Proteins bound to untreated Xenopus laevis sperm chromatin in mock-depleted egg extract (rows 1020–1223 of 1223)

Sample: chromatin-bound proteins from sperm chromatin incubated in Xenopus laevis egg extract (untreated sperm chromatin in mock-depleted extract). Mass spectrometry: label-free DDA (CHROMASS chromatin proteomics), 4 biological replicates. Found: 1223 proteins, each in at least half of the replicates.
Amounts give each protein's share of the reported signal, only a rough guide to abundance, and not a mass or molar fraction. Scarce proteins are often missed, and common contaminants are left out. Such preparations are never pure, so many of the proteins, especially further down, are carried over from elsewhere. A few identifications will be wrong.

Ppm1g-prov protein (ppm1g): 18 ppm; scm-like with four MBT domains protein 1 (sfmbt1.S): 18 ppm; MGC80314 protein (MGC80314): 18 ppm, found in 3 of 4; TRPM8 channel-associated factor homolog (LOC108711268): 18 ppm, found in 3 of 4; 26S proteasome non-ATPase regulatory subunit 4 (Xrpn10c): 18 ppm, found in 3 of 4; Elongation factor 2 (eef2.1.L): 18 ppm, found in 2 of 4; Y-box-binding protein 2-A (ybx2-a): 18 ppm; Dbia protein (dbi): 17 ppm, found in 2 of 4; Coronin (coro1c): 17 ppm, found in 3 of 4; hepatoma-derived growth factor-related protein 3 (LOC108711421): 17 ppm; Prostaglandin reductase 1 (ptgr1.2): 17 ppm, found in 3 of 4; Breast cancer metastasis-suppressor 1-like protein (brms1l): 17 ppm; dnaJ homolog subfamily B member 1 (dnajb1.L): 17 ppm, found in 3 of 4; MGC82048 protein (rad51d): 17 ppm, found in 3 of 4; 26S proteasome non-ATPase regulatory subunit 1 (MGC114631): 17 ppm, found in 3 of 4; microtubule-associated protein 1S (LOC108703717): 17 ppm, found in 3 of 4; general transcription factor IIH subunit 1 isoform X2 (LOC108715324): 17 ppm, found in 3 of 4; Nucleosome assembly protein 1-like 1-A (nap1l1-a): 17 ppm, found in 3 of 4; Claspin (clspn): 17 ppm; UV excision repair protein RAD23 (rad23b): 17 ppm; serine/threonine-protein kinase VRK1 (vrk1.S): 17 ppm, found in 3 of 4; Casein kinase I isoform delta (csnk1d): 16 ppm, found in 3 of 4; Mediator of RNA polymerase II transcription subunit 14 (med14.S): 16 ppm; 40S ribosomal protein S17 (rps17): 16 ppm, found in 3 of 4; general transcription factor II-I repeat domain-containing protein 2B isoform X2 (LOC100049737): 16 ppm; ATPase family AAA domain-containing protein 2 (atad2.S): 16 ppm; CanB protein (ppp3r1): 16 ppm; Vitellogenin B1 (vtgb1): 16 ppm; T-complex protein 1 subunit beta (cct2): 16 ppm, found in 3 of 4.
Mediator of RNA polymerase II transcription subunit 15 (med15): 16 ppm, found in 3 of 4; T-complex protein 1 subunit epsilon (cct5): 15 ppm, found in 2 of 4; DNA-directed RNA polymerase subunit beta (polr2b): 15 ppm, found in 2 of 4; Translationally-controlled tumor protein homolog (tpt1): 15 ppm, found in 2 of 4; Pyruvate kinase PKM (pkm): 15 ppm, found in 3 of 4; RECQL4-helicase-like protein (RTS): 15 ppm, found in 3 of 4; MGC81946 protein (MGC81946): 15 ppm; lysine-specific demethylase 2A isoform X2 (kdm2a.L): 15 ppm; 60S ribosomal protein L35 (rpl35): 15 ppm, found in 2 of 4; 60S ribosomal protein L27 (rpl27): 14 ppm, found in 2 of 4; DNA helicase (LOC733207): 14 ppm, found in 3 of 4; Uncharacterized protein LOC108698093 isoform X2 (LOC108698093): 14 ppm; Cell division control protein 45 homolog (cdc45): 14 ppm, found in 3 of 4; Carbonyl reductase (NADPH) (cbr1.3.L): 14 ppm, found in 2 of 4; LOC100049121 protein (LOC100049121): 14 ppm, found in 2 of 4; Uncharacterized protein C11orf95 homolog isoform X2 (zfta.L): 14 ppm; Nuclear apoptosis-inducing factor 1 (MGC115694): 14 ppm, found in 3 of 4; WD repeat-containing protein 6 (wdr6.L): 14 ppm, found in 3 of 4; Proteasome subunit beta type-4 (psmb4): 14 ppm, found in 2 of 4; Uncharacterized protein LOC108695548 (LOC108695548): 14 ppm, found in 3 of 4; Annexin A7 (anxa7): 14 ppm, found in 2 of 4; Cell division control protein (Xcdc6): 14 ppm; Glucose-6-phosphate isomerase (gpi): 14 ppm, found in 2 of 4; LOC100049751 protein (nqo1): 14 ppm, found in 2 of 4; MGC81042 protein (snip1): 13 ppm, found in 2 of 4; DNA-directed DNA polymerase (polq.L): 13 ppm; Nucleoside diphosphate kinase A2 (nme2.S): 13 ppm, found in 2 of 4; Methylosome subunit pICln (clns1a): 13 ppm, found in 2 of 4; Microtubule-associated protein RP/EB family member 1 (mapre1): 13 ppm, found in 2 of 4.
glutamine amidotransferase-like class 1 domain-containing protein 3A, mitochondrial (gatd3alc.1.L): 13 ppm, found in 2 of 4; DnaJ homolog subfamily B member 6-A (dnajb6-a): 13 ppm, found in 3 of 4; Transcription initiation factor TFIID subunit 12 (taf12): 13 ppm, found in 2 of 4; LOC494740 protein (rpp30): 12 ppm, found in 2 of 4; MGC64395 protein (hmgn2): 12 ppm; Mfap1-prov protein (mfap1): 12 ppm, found in 3 of 4; Histone deacetylase complex subunit SAP18 (sap18): 12 ppm, found in 2 of 4; DNA polymerase epsilon catalytic subunit (pole.L): 12 ppm, found in 3 of 4; Flap endonuclease 1-B (fen1-b): 12 ppm, found in 3 of 4; LOC495254 protein (srsf9): 12 ppm, found in 3 of 4; MGC85124 protein (alox12b): 12 ppm, found in 2 of 4; Ubiquitin carboxyl-terminal hydrolase (uchl1): 12 ppm, found in 3 of 4; desmoplakin isoform X1 (dsp.L): 12 ppm; Serine/threonine protein phosphatase 2A regulatory subunit (ppp2r5e): 12 ppm, found in 3 of 4; Structural maintenance of chromosomes protein 4 (smc4): 12 ppm, found in 3 of 4; 60S acidic ribosomal protein P2 (MGC80163): 12 ppm, found in 2 of 4; Uncharacterized protein LOC108709626 isoform X5 (LOC108709626): 12 ppm, found in 3 of 4; Uncharacterized protein LOC779418 isoform X1 (nkap): 11 ppm, found in 3 of 4; GDP-L-fucose synthase (LOC398450): 11 ppm, found in 2 of 4; MGC69013 protein (ccdc71): 11 ppm, found in 3 of 4; MGC84052 protein (MGC84052): 11 ppm, found in 2 of 4; aflatoxin B1 aldehyde reductase member 2 (akr7a2): 11 ppm, found in 3 of 4; MGC81833 protein (snrpa1): 11 ppm, found in 3 of 4; Deoxynucleotidyltransferase terminal-interacting protein 1 (dnttip1): 11 ppm; Serine/threonine-protein phosphatase 2A 55 kDa regulatory subunit B (ppp2r2a): 11 ppm, found in 3 of 4; Aspartate aminotransferase (got1): 11 ppm, found in 2 of 4; Centromere protein O (cenpo.L): 11 ppm, found in 2 of 4; SOX-D (sox15.L): 11 ppm, found in 2 of 4; tetratricopeptide repeat protein 14 isoform X1 (LOC100037091): 11 ppm.
MGC64421 protein (serpinb6): 11 ppm, found in 2 of 4; Integrator complex subunit 12 (ints12): 11 ppm, found in 3 of 4; MGC115518 protein (ell): 11 ppm; Dynactin subunit 2-A (dctn2-a/dctn2-b): 11 ppm, found in 2 of 4; Centrin 3 (cetn3): 11 ppm, found in 2 of 4; Peroxiredoxin-5 (prdx5): 10 ppm, found in 2 of 4; 26S proteasome regulatory subunit 8 (psmc5): 10 ppm, found in 2 of 4; Serine/threonine-protein phosphatase 4 regulatory subunit 2-A (ppp4r2-a): 10 ppm, found in 2 of 4; Annexin (anxa3): 10 ppm, found in 2 of 4; inner centromere protein B isoform X1 (incenp.S): 10 ppm, found in 2 of 4; LOC100036923 protein (gemin8): 10 ppm, found in 2 of 4; MGC115729 protein (MGC115729): 10 ppm, found in 2 of 4; Small ribosomal subunit protein eS21 (rps21): 9.9 ppm, found in 2 of 4; glutaredoxin-3 (glrx3): 9.6 ppm, found in 2 of 4; Rps16 protein (rps16): 9.5 ppm, found in 2 of 4; NIMA-related kinase 2 S homeolog isoform X1 (Nek2): 9.4 ppm; Eukaryotic translation initiation factor 5A-1 (eif5a.L): 9.1 ppm, found in 2 of 4; methyl-CpG-binding domain protein 3 isoform X5 (LOC108712329): 9.1 ppm, found in 2 of 4; U3 small nucleolar RNA-associated protein 15 homolog (utp15): 8.9 ppm, found in 3 of 4; Intracellular hyaluronan-binding protein 4.L (habp4.L): 8.8 ppm, found in 3 of 4; Peptidyl-prolyl cis-trans isomerase (ppil1): 8.8 ppm, found in 2 of 4; 60S ribosomal protein L21 (rpl21): 8.8 ppm, found in 2 of 4; Nuclear transport factor 2 (ntf2): 8.6 ppm, found in 2 of 4; B-cell CLL/lymphoma 7 protein family member B isoform X2 (bcl7b.L): 8.5 ppm, found in 2 of 4; DNA-directed RNA polymerase subunit (polr2i): 8.4 ppm, found in 2 of 4; 60S ribosomal protein L14 (rpl14): 8.4 ppm, found in 2 of 4; SUMO-activating enzyme subunit 2 (uba2.S): 8.3 ppm, found in 2 of 4; microcephalin-like (LOC108716177): 8.3 ppm, found in 2 of 4; Exportin-2 (cse1l): 8.2 ppm, found in 3 of 4.
importin 9 L homeolog isoform X3 (ipo9): 8.2 ppm, found in 2 of 4; serine/threonine-protein kinase tousled-like 2 isoform X4 (tlk2.S): 7.9 ppm, found in 3 of 4; 26S proteasome non-ATPase regulatory subunit 8 (LOC414721): 7.9 ppm, found in 2 of 4; T-complex protein 1 subunit delta (cct4): 7.8 ppm, found in 2 of 4; Adenosylhomocysteinase B (ahcy-b): 7.8 ppm, found in 2 of 4; Aminoacyl-tRNA hydrolase (ptrh2.L): 7.7 ppm, found in 2 of 4; DNA repair protein RAD51 homolog 3 isoform X1 (rad51c.L): 7.7 ppm, found in 2 of 4; Bromodomain adjacent to zinc finger domain protein 1A (baz1a): 7.7 ppm, found in 2 of 4; cleavage and polyadenylation specificity factor subunit 1-like isoform X3 (LOC398931): 7.7 ppm, found in 3 of 4; Nuclear Y/CCAAT-box binding factor C subunit NF-YC (nfyc): 7.5 ppm, found in 2 of 4; ARP6 actin related protein 6 homolog L homeolog (actr6): 7.5 ppm, found in 2 of 4; TATA-box binding protein associated factor 15 S homeolog isoform X1 (MGC80893): 7.4 ppm, found in 3 of 4; LOC398083 protein (LOC398083): 7.4 ppm, found in 2 of 4; zinc fingers and homeoboxes protein 1 (zhx1.S): 7.3 ppm, found in 2 of 4; LOC495068 protein (srsf12): 7.3 ppm, found in 2 of 4; Rab GDP dissociation inhibitor (gdi1): 7.3 ppm, found in 2 of 4; BCLAF1 and THRAP3 family member 3 isoform X2 (bclaf3.S): 7.3 ppm, found in 2 of 4; MGC78939 protein (st13): 7.2 ppm, found in 2 of 4; S-(hydroxymethyl)glutathione dehydrogenase (adh5): 7.2 ppm, found in 2 of 4; filamin-B-like (LOC121393384): 7.1 ppm, found in 2 of 4; transcription initiation factor TFIID subunit 4 isoform X3 (taf4): 7.1 ppm, found in 2 of 4; Splicing factor 3B subunit 1 (sf3b1): 7.1 ppm, found in 2 of 4; von Willebrand factor A domain containing 5A, gene 2 L homeolog isoform X3 (vwa5a.2): 7 ppm, found in 2 of 4; MGC82947 protein (bola2): 7 ppm, found in 2 of 4; Glutathione peroxidase (MGC114747): 6.9 ppm, found in 2 of 4; YTH domain containing 1 L homeolog isoform X7 (ythdc1): 6.6 ppm, found in 2 of 4; 60S ribosomal protein L28 (rpl28): 6.4 ppm, found in 2 of 4; MGC81464 protein (zswim1): 6.4 ppm, found in 2 of 4; chromobox protein homolog 1 (cbx1.L): 6.4 ppm, found in 2 of 4.
Importin subunit alpha (kpna6.S): 6.4 ppm, found in 2 of 4; MGC114736 protein (MGC114736): 6.3 ppm, found in 3 of 4; BRISC and BRCA1-A complex member 1 (babam1): 6.2 ppm, found in 2 of 4; MGC85474 protein (nelfa): 6.2 ppm, found in 2 of 4; 60S ribosomal protein L23 (rpl23): 6.2 ppm, found in 2 of 4; Tudor domain-containing 6-like (tdrd6): 6.1 ppm, found in 2 of 4; 26S proteasome non-ATPase regulatory subunit 6 (psmd6): 6 ppm, found in 2 of 4; Palmitoyl-protein hydrolase (lypla2): 5.9 ppm, found in 2 of 4; AT-rich interactive domain-containing protein 3A (arid3a): 5.9 ppm, found in 2 of 4; Nucleoporin NUP53 (MGC80197): 5.9 ppm, found in 2 of 4; 40S ribosomal protein S15a (rps15a): 5.8 ppm, found in 2 of 4; TATA-box binding protein associated factor 5 like L homeolog (taf5l): 5.8 ppm, found in 2 of 4; Pre-mRNA-splicing regulator WTAP (wtap): 5.7 ppm, found in 2 of 4; RNA helicase (LOC444845): 5.7 ppm, found in 3 of 4; Aspartyl aminopeptidase (LOC495491): 5.6 ppm, found in 2 of 4; LOC496167 protein (ss18l2): 5.5 ppm, found in 2 of 4; general transcription factor IIE subunit 1 L homeolog isoform X2 (gtf2e1): 5.4 ppm, found in 3 of 4; AT-rich interactive domain-containing protein 1B isoform X6 (arid1b.S): 5.4 ppm, found in 2 of 4; Enhancer of polycomb homolog (epc1.L): 5.3 ppm, found in 2 of 4; Chloride intracellular channel protein (MGC80632): 5.2 ppm, found in 2 of 4; wings apart-like protein homolog (wapl.L): 5.1 ppm, found in 2 of 4; Small ribosomal subunit protein eS24 (rps24): 5.1 ppm, found in 2 of 4; Proteasome subunit beta (psmb7): 5 ppm, found in 2 of 4; pygopus homolog 1 (pygo1.L): 4.9 ppm, found in 2 of 4; Elongation factor 1-gamma-B (eef1g-b): 4.9 ppm, found in 2 of 4; squamous cell carcinoma antigen recognized by T-cells 3 (sart3.L): 4.8 ppm, found in 2 of 4; MGC84435 protein (cbx1): 4.8 ppm, found in 2 of 4; Tubulin alpha chain (tuba5.L): 4.8 ppm, found in 2 of 4; GMP synthase (glutamine-hydrolyzing) (gmps.L): 4.7 ppm, found in 2 of 4.
Tubulin gamma-1 chain (tubg1): 4.7 ppm, found in 2 of 4; U6 snRNA-associated Sm-like protein LSm8 (lsm8): 4.7 ppm, found in 2 of 4; Actin-related protein 2-B (actr2-b/actr2-a): 4.7 ppm, found in 2 of 4; Fructose-bisphosphate aldolase (LOC100037142): 4.6 ppm, found in 2 of 4; Scye1-prov protein (aimp1): 4.6 ppm, found in 2 of 4; protein timeless homolog isoform X2 (XTim1): 4.5 ppm, found in 2 of 4; CNDP dipeptidase 2 (Metallopeptidase M20 family) (cndp2-prov): 4.3 ppm, found in 2 of 4; G1/S-specific cyclin-E3 (cyce3): 4.2 ppm, found in 2 of 4; Small ribosomal subunit protein eS7 (rps7): 4.2 ppm, found in 2 of 4; Annexin (MGC84172): 4.1 ppm, found in 2 of 4; Telomeric repeat-binding factor (terf2): 4.1 ppm, found in 2 of 4; Lissencephaly-1 homolog (pafah1b1): 4 ppm, found in 2 of 4; U5 small nuclear ribonucleoprotein 200 kDa helicase (snrnp200.L): 4 ppm, found in 2 of 4; cytoplasmic dynein 1 heavy chain 1 (dync1h1.L): 3.8 ppm, found in 2 of 4; Nup155-prov protein (nup155): 3.7 ppm, found in 2 of 4; Targeting protein for Xklp2-B (tpx2-b): 3.6 ppm, found in 2 of 4; Condensin-2 complex subunit D3-L (ncapd3.L): 3.5 ppm, found in 2 of 4; DNA polymerase kappa (polk): 3.4 ppm, found in 2 of 4; elongin-A isoform X3 (LOC108716910): 3.4 ppm, found in 2 of 4; ETAA1, ATR kinase activator L homeolog (etaa1): 3.4 ppm, found in 3 of 4; DNA annealing helicase and endonuclease ZRANB3 (zranb3.L): 3.2 ppm, found in 2 of 4; RNA transcription, translation and transport factor protein (rtraf): 3.1 ppm, found in 2 of 4; Importin subunit alpha-5 (kpna1): 3.1 ppm, found in 2 of 4; Protein phosphatase 1 regulatory subunit 7 (ppp1r7.L): 3.1 ppm, found in 2 of 4; Leukotriene A-4 hydrolase (lta4h.L): 2.9 ppm, found in 2 of 4; LOC100137640 protein (cenpp): 2.9 ppm, found in 2 of 4; Uncharacterized protein C1orf112 isoform X1 (c1orf112.L): 2.6 ppm, found in 2 of 4; E3 ubiquitin-protein ligase NRDP1 (rnf41): 2.3 ppm, found in 2 of 4; Elongation factor 1-alpha (LOC100037028): 2 ppm, found in 3 of 4.
Clathrin heavy chain (cltc): 1.8 ppm, found in 2 of 4.